== MT-CO2 (Cytochrome c oxidase subunit 2) in Bos taurus ==

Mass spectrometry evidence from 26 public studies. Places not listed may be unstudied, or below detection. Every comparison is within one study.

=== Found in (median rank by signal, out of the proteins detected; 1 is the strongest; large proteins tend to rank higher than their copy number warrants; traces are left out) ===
myoblasts  no. 74 of 4800 (1 study)
sperm  no. 45 of 1700 (3 studies, 37 to 50)
longissimus thoracis muscle  no. 120 of 600 (1 study)
kidney  no. 550 of 5200 (1 study)
skeletal muscle  no. 290 of 940 (1 study)
arcuate nucleus  no. 690 of 4300 (1 study)
milk somatic cells  no. 410 of 1500 (1 study)
embryo  no. 460 of 1700 (1 study)
liver  no. 310 of 720 (1 study)
cerebral cortex  no. 460 of 1200 (1 study)
corpus luteum  no. 560 of 1700 (1 study)
granulosa cells  no. 930 of 4100 (1 study)
peripheral blood lymphocytes  no. 650 of 1900 (1 study)
endometrial epithelial cells  no. 630 of 1700 (1 study)
4-6 cell embryo  no. 640 of 1600 (1 study)
anterior pituitary  no. 1100 of 3800 (1 study)
cumulus cells  no. 820 of 2100 (1 study)
blastocyst  no. 850 of 2000 (1 study)
testis  no. 1300 of 4400 (1 study)
rumen epithelium  no. 1100 of 3000 (1 study)
8-12 cell embryo  no. 1000 of 1600 (1 study)
soft palate epithelial cells (Bos taurus with Foot-and-mouth disease virus)  no. 1200 of 2400 (1 study)

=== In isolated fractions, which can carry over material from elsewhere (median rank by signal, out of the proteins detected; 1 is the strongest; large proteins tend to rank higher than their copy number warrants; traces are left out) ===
heart, mitochondria  no. 4 of 3500 (1 study)
retinal rod outer segment discs, membranes  no. 33 of 380 (1 study)
rod outer segments, membranes  no. 260 of 2900 (1 study)

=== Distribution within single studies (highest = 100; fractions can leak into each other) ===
oviduct decellularized extracellular matrix 100, endometrium decellularized extracellular matrix 86, ovarian cortex decellularized extracellular matrix 56, ovarian medulla decellularized extracellular matrix 39

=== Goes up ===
primary bovine myoblast lines derived from skeletal muscle and expanded in culture | conventional differentiation medium vs undifferentiated myoblasts in myoblast medium | 2.5× (n=2)

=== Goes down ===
corpus luteum of German Fleckvieh dairy cows | pregnancy month >7 vs month 1-2 | 1.9× (n=8)